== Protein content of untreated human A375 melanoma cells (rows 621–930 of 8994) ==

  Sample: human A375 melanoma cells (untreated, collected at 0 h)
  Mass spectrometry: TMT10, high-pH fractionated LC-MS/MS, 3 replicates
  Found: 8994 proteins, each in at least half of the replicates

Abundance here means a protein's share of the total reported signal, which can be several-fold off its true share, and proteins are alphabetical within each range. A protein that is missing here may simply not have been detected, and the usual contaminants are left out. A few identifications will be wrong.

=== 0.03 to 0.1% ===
gene_name,protein_name
ADNP,Activity-dependent neuroprotector homeobox protein
AKAP9,A-kinase anchor protein 9
ALDH9A1,4-trimethylaminobutyraldehyde dehydrogenase
ANP32B,Acidic leucine-rich nuclear phosphoprotein 32 family member B
AP1M1,AP-1 complex subunit mu-1
API5,Apoptosis inhibitor 5
APMAP,Adipocyte plasma membrane-associated protein
ARHGDIA,Rho GDP-dissociation inhibitor 1
ARHGEF1,Rho guanine nucleotide exchange factor 1
BRIX1,Ribosome biogenesis protein BRX1 homolog
CALU,Calumenin
CCDC124,Coiled-coil domain-containing protein 124
CDK1,Cyclin-dependent kinase 1
CEBPZ,CCAAT/enhancer-binding protein zeta
CHCHD3,MICOS complex subunit MIC19
CIAPIN1,Anamorsin
CUL4A,Cullin-4A
CUL4B,Cullin-4B
DDX23,Probable ATP-dependent RNA helicase DDX23
DIDO1,Death-inducer obliterator 1
DNAJC8,DnaJ homolog subfamily C member 8
DPYSL3,Dihydropyrimidinase-related protein 3
EDF1,Endothelial differentiation-related factor 1
EIF2S1,Eukaryotic translation initiation factor 2 subunit 1
EIF3G,Eukaryotic translation initiation factor 3 subunit G
EIF3J,Eukaryotic translation initiation factor 3 subunit J
EIF3L,Eukaryotic translation initiation factor 3 subunit L
ETF1,Eukaryotic peptide chain release factor subunit 1
EXOSC10,Exosome complex component 10
FEN1,Flap endonuclease 1
FLII,Protein flightless-1 homolog
GFPT1,Glutamine--fructose-6-phosphate aminotransferase [isomerizing] 1
GNAS,Guanine nucleotide-binding protein G(s) subunit alpha isoforms short
GOLGA4,Golgin subfamily A member 4
HECTD1,E3 ubiquitin-protein ligase HECTD1
HLA-DRB1,"HLA class II histocompatibility antigen, DRB1 beta chain"
HMGB2,High mobility group protein B2
HSD17B4,Peroxisomal multifunctional enzyme type 2
INPP5F,Phosphatidylinositide phosphatase SAC2
IPO9,Importin-9
ITGB1,Integrin beta-1
KIF11,Kinesin-like protein KIF11
LETM1,Mitochondrial proton/calcium exchanger protein
LONP1,"Lon protease homolog, mitochondrial"
MAGOH,Protein mago nashi homolog
MDH1,"Malate dehydrogenase, cytoplasmic"
NCKAP1,Nck-associated protein 1
NQO1,NAD(P)H dehydrogenase [quinone] 1
NSF,Vesicle-fusing ATPase
PDS5B,Sister chromatid cohesion protein PDS5 homolog B
PGAM5,"Serine/threonine-protein phosphatase PGAM5, mitochondrial"
PGM1,Phosphoglucomutase-1
PHB1,Prohibitin 1
PLOD3,Multifunctional procollagen lysine hydroxylase and glycosyltransferase LH3
PLS3,Plastin-3
PPAN,Suppressor of SWI4 1 homolog
PPFIBP1,Liprin-beta-1
PRDX3,"Thioredoxin-dependent peroxide reductase, mitochondrial"
PRKAR1A,cAMP-dependent protein kinase type I-alpha regulatory subunit
PSMC5,26S proteasome regulatory subunit 8
PSMD6,26S proteasome non-ATPase regulatory subunit 6
PTPN1,Tyrosine-protein phosphatase non-receptor type 1
RAB11B,Ras-related protein Rab-11B
RAD50,DNA repair protein RAD50
RB1,Retinoblastoma-associated protein
RHOA,Transforming protein RhoA
RNH1,Ribonuclease inhibitor
RPS13,Small ribosomal subunit protein uS15
RPS24,Small ribosomal subunit protein eS24
RRM1,Ribonucleoside-diphosphate reductase large subunit
RRM2,Ribonucleoside-diphosphate reductase subunit M2
SACS,Sacsin
SAP18,Histone deacetylase complex subunit SAP18
SH3GL1,Endophilin-A2
SPAG9,C-Jun-amino-terminal kinase-interacting protein 4
SRP68,Signal recognition particle subunit SRP68
STRAP,Serine-threonine kinase receptor-associated protein
TCERG1,Transcription elongation regulator 1
TFG,Protein TFG
UHRF1,E3 ubiquitin-protein ligase UHRF1
UMPS,Uridine 5'-monophosphate synthase
USP14,Ubiquitin carboxyl-terminal hydrolase 14
USP9X,Ubiquitin carboxyl-terminal hydrolase 9X
VARS1,Valine--tRNA ligase
VDAC3,Non-selective voltage-gated ion channel VDAC3
VPS35,Vacuolar protein sorting-associated protein 35
WDR3,WD repeat-containing protein 3
ZFR,Zinc finger RNA-binding protein
ZNF638,Zinc finger protein 638

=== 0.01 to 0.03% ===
gene_name,protein_name
ABCE1,ATP-binding cassette sub-family E member 1
ACSL3,Fatty acid CoA ligase Acsl3
ADH5,Alcohol dehydrogenase class-3
ADSL,Adenylosuccinate lyase
AFG3L2,Mitochondrial inner membrane m-AAA protease component AFG3L2
AHCYL1,S-adenosylhomocysteine hydrolase-like protein 1
ALDH7A1,Alpha-aminoadipic semialdehyde dehydrogenase
ANLN,Anillin
ANP32A,Acidic leucine-rich nuclear phosphoprotein 32 family member A
ANXA11,Annexin A11
AP2B1,AP-2 complex subunit beta
AP2M1,AP-2 complex subunit mu
AP3B1,AP-3 complex subunit beta-1
AP3D1,AP-3 complex subunit delta-1
APEH,Acylamino-acid-releasing enzyme
AQR,RNA helicase aquarius
ARGLU1,Arginine and glutamate-rich protein 1
ARHGAP1,Rho GTPase-activating protein 1
ATL3,Atlastin-3
ATP13A1,Endoplasmic reticulum transmembrane helix translocase
ATP1B3,Sodium/potassium-transporting ATPase subunit beta-3
ATP5PB,"ATP synthase peripheral stalk subunit b, mitochondrial"
ATP6V1A,V-type proton ATPase catalytic subunit A
BLMH,Bleomycin hydrolase
BMS1,Ribosome biogenesis protein BMS1 homolog
BOD1L1,Biorientation of chromosomes in cell division protein 1-like 1
BOLA2,BolA-like protein 2
BYSL,Bystin
CALD1,Caldesmon
CAPN2,Calpain-2 catalytic subunit
CAV1,Caveolin-1
CAVIN1,Caveolae-associated protein 1
CCN1,CCN family member 1
CD9,CD9 antigen
CDC73,Parafibromin
CDV3,Protein CDV3 homolog
CELF1,CUGBP Elav-like family member 1
CEP170,Centrosomal protein of 170 kDa
CHERP,Calcium homeostasis endoplasmic reticulum protein
CLINT1,Clathrin interactor 1
CLIP1,CAP-Gly domain-containing linker protein 1
CNN3,Calponin-3
CNP,"2',3'-cyclic-nucleotide 3'-phosphodiesterase"
COLGALT1,Procollagen galactosyltransferase 1
CPNE3,Copine-3
CPSF6,Cleavage and polyadenylation specificity factor subunit 6
CUL1,Cullin-1
CUL3,Cullin-3
CYCS,Cytochrome c
DDX54,ATP-dependent RNA helicase DDX54
DDX6,Probable ATP-dependent RNA helicase DDX6
DHX16,Pre-mRNA-splicing factor ATP-dependent RNA helicase DHX16
DIMT1,Dimethyladenosine transferase
DKC1,H/ACA ribonucleoprotein complex subunit DKC1
DLD,"Dihydrolipoyl dehydrogenase, mitochondrial"
DLST,"Dihydrolipoyllysine-residue succinyltransferase component of 2-oxoglutarate dehydrogenase complex, mitochondrial"
DNAJA2,DnaJ homolog subfamily A member 2
DOCK7,Dedicator of cytokinesis protein 7
DPP3,Dipeptidyl peptidase 3
DPYSL2,Dihydropyrimidinase-related protein 2
DTYMK,Thymidylate kinase
DUT,"Deoxyuridine 5'-triphosphate nucleotidohydrolase, mitochondrial"
DYNC1LI1,Cytoplasmic dynein 1 light intermediate chain 1
EBNA1BP2,Probable rRNA-processing protein EBP2
ECHS1,"Enoyl-CoA hydratase, mitochondrial"
EDC4,Enhancer of mRNA-decapping protein 4
EEF1B2,Elongation factor 1-beta
EIF3D,Eukaryotic translation initiation factor 3 subunit D
EIF3K,Eukaryotic translation initiation factor 3 subunit K
EIF3M,Eukaryotic translation initiation factor 3 subunit M
ELAVL1,ELAV-like protein 1
ENAH,Protein enabled homolog
ERH,Enhancer of rudimentary homolog
ESYT1,Extended synaptotagmin-1
ETFA,"Electron transfer flavoprotein subunit alpha, mitochondrial"
FARSB,Phenylalanine--tRNA ligase beta subunit
FKBP3,Peptidyl-prolyl cis-trans isomerase FKBP3
FUBP3,Far upstream element-binding protein 3
GALNT2,Polypeptide N-acetylgalactosaminyltransferase 2
GEMIN4,Gem-associated protein 4
GFM1,"Elongation factor G, mitochondrial"
GLRX3,Glutaredoxin-3
GNE,Bifunctional UDP-N-acetylglucosamine 2-epimerase/N-acetylmannosamine kinase
GNL2,Nucleolar GTP-binding protein 2
GNL3,Guanine nucleotide-binding protein-like 3
GPATCH4,G patch domain-containing protein 4
GPD2,"Glycerol-3-phosphate dehydrogenase, mitochondrial"
GRPEL1,"GrpE protein homolog 1, mitochondrial"
GSS,Glutathione synthetase
HDAC1,Histone deacetylase 1
HP1BP3,Heterochromatin protein 1-binding protein 3
HPCAL1/HPCA,Hippocalcin-like protein 1
HTATSF1,17S U2 SnRNP complex component HTATSF1
IARS2,"Isoleucine--tRNA ligase, mitochondrial"
IDH1,Isocitrate dehydrogenase [NADP] cytoplasmic
IK,Protein Red
ILF2,Interleukin enhancer-binding factor 2
ILKAP,Integrin-linked kinase-associated serine/threonine phosphatase 2C
IREB2,Iron-responsive element-binding protein 2
KIF4A,Chromosome-associated kinesin KIF4A
LAP3,Cytosol aminopeptidase
LRPAP1,Alpha-2-macroglobulin receptor-associated protein
LTA4H,Leukotriene A-4 hydrolase
LUC7L3,Luc7-like protein 3
LUZP1,Leucine zipper protein 1
LYPLA2,Acyl-protein thioesterase 2
MACROH2A1,Core histone macro-H2A.1
MAP2K1,Dual specificity mitogen-activated protein kinase kinase 1
MARS1,"Methionine--tRNA ligase, cytoplasmic"
MBNL1,Muscleblind-like protein 1
MTOR,Serine/threonine-protein kinase mTOR
MYO1B,Unconventional myosin-Ib
MYO1E,Unconventional myosin-Ie
NAMPT,Nicotinamide phosphoribosyltransferase
NARS1,"Asparagine--tRNA ligase, cytoplasmic"
NCBP1,Nuclear cap-binding protein subunit 1
NDUFS1,"NADH-ubiquinone oxidoreductase 75 kDa subunit, mitochondrial"
NKRF,NF-kappa-B-repressing factor
NMT1,Glycylpeptide N-tetradecanoyltransferase 1
NOC3L,Nucleolar complex protein 3 homolog
NOMO2,BOS complex subunit NOMO2
NOP14,Nucleolar protein 14
NUCKS1,Nuclear ubiquitous casein and cyclin-dependent kinase substrate 1
NUDT21,Cleavage and polyadenylation specificity factor subunit 5
NUP153,Nuclear pore complex protein Nup153
NUP98,Nuclear pore complex protein Nup98-Nup96
OAT,"Ornithine aminotransferase, mitochondrial"
PAFAH1B1,Platelet-activating factor acetylhydrolase IB subunit beta
PDHA1,"Pyruvate dehydrogenase E1 component subunit alpha, somatic form, mitochondrial"
PEBP1,Phosphatidylethanolamine-binding protein 1
PES1,Pescadillo homolog
PFKM,"ATP-dependent 6-phosphofructokinase, muscle type"
PHF5A,PHD finger-like domain-containing protein 5A
PLIN3,Perilipin-3
POLDIP3,Polymerase delta-interacting protein 3
POLR1A,DNA-directed RNA polymerase I subunit RPA1
PPA1,Inorganic pyrophosphatase
PPID,Peptidyl-prolyl cis-trans isomerase D
PPME1,Protein phosphatase methylesterase 1
PPP1CA,Serine/threonine-protein phosphatase PP1-alpha catalytic subunit
PRDX5,"Peroxiredoxin-5, mitochondrial"
PREP,Prolyl endopeptidase
PRPF4,U4/U6 small nuclear ribonucleoprotein Prp4
PRPF40A,Pre-mRNA-processing factor 40 homolog A
PRPS2,Ribose-phosphate pyrophosphokinase 2
PSMA7,Proteasome subunit alpha type-7
PSMC3,26S proteasome regulatory subunit 6A
PSMC4,26S proteasome regulatory subunit 6B
PSMC6,26S proteasome regulatory subunit 10B
PSMD14,26S proteasome non-ATPase regulatory subunit 14
PSMD7,26S proteasome non-ATPase regulatory subunit 7
PSME1,Proteasome activator complex subunit 1
PTPN11,Tyrosine-protein phosphatase non-receptor type 11
PXN,Paxillin
RAB14,Ras-related protein Rab-14
RAB3GAP2,Rab3 GTPase-activating protein non-catalytic subunit
RBM39,RNA-binding protein 39
RBM8A,RNA-binding protein 8A
RNF20,E3 ubiquitin-protein ligase BRE1A
RNF40,E3 ubiquitin-protein ligase BRE1B
RPF2,Ribosome production factor 2 homolog
RPL19,Large ribosomal subunit protein eL19
RPL27,Large ribosomal subunit protein eL27
RPN2,Dolichyl-diphosphooligosaccharide--protein glycosyltransferase subunit 2
RPS14,Small ribosomal subunit protein uS11
RPS17,Small ribosomal subunit protein eS17
RTCB,RNA-splicing ligase RtcB homolog
S100A11,Protein S100-A11
SARS1,"Serine--tRNA ligase, cytoplasmic"
SEC23IP,SEC23-interacting protein
SEPTIN2,Septin-2
SERPINE2,Glia-derived nexin
SF1,Splicing factor 1
SH3KBP1,SH3 domain-containing kinase-binding protein 1
SKP1,S-phase kinase-associated protein 1
SMARCC2,SWI/SNF complex subunit SMARCC2
SMU1,WD40 repeat-containing protein SMU1
SNRNP70,U1 small nuclear ribonucleoprotein 70 kDa
SNRPD2,Small nuclear ribonucleoprotein Sm D2
SNX1,Sorting nexin-1
SNX2,Sorting nexin-2
SORD,Sorbitol dehydrogenase
SPTBN2,"Spectrin beta chain, non-erythrocytic 2"
SRP54,Signal recognition particle subunit SRP54
SRRM2,Serine/arginine repetitive matrix protein 2
SRSF1,Serine/arginine-rich splicing factor 1
SRSF7,Serine/arginine-rich splicing factor 7
STK10,Serine/threonine-protein kinase 10
SUCLG2,"Succinate--CoA ligase [GDP-forming] subunit beta, mitochondrial"
SUGT1,Protein SGT1 homolog
SUPT5H,Transcription elongation factor SPT5
SYMPK,Symplekin
TBCB,Tubulin-folding cofactor B
TECR,Very-long-chain enoyl-CoA reductase
TGM2,Protein-glutamine gamma-glutamyltransferase 2
THOC2,THO complex subunit 2
TIAL1,Nucleolysin TIAR
TJP1,Tight junction protein 1
TMEM109,Voltage-gated monoatomic cation channel TMEM109
TOR1AIP1,Torsin-1A-interacting protein 1
TPM1,Tropomyosin alpha-1 chain
TPM2,Tropomyosin beta chain
TRA2B,Transformer-2 protein homolog beta
TRIM25,E3 ubiquitin/ISG15 ligase TRIM25
TRMT10C,tRNA methyltransferase 10 homolog C
TRRAP,Transformation/transcription domain-associated protein
TXNDC5,Thioredoxin domain-containing protein 5
UBA6,Ubiquitin-like modifier-activating enzyme 6
UBE2I,SUMO-conjugating enzyme UBC9
UGGT1,UDP-glucose:glycoprotein glucosyltransferase 1
UNC45A,Protein unc-45 homolog A
UTP14A,U3 small nucleolar RNA-associated protein 14 homolog A
UTP15,U3 small nucleolar RNA-associated protein 15 homolog
UTP6,U3 small nucleolar RNA-associated protein 6 homolog
VAPA,Vesicle-associated membrane protein-associated protein A
WDR36,WD repeat-containing protein 36
XPNPEP1,Xaa-Pro aminopeptidase 1
XPO5,Exportin-5
YTHDC2,3'-5' RNA helicase YTHDC2
ZC3H15,Zinc finger CCCH domain-containing protein 15
ZRANB2,Zinc finger Ran-binding domain-containing protein 2